== Neurospora crassa NCU04166 (Nucleolar GTP-binding protein 2) ==

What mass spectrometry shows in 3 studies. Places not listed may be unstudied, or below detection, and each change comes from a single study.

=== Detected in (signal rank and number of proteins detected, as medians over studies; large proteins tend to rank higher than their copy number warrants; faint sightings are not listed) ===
mycelium  no. 990 of 3600 (1 study)
conidia  no. 1100 of 3600 (1 study)
cultured cells  no. 1100 of 3200 (2 studies, 560 to 1700)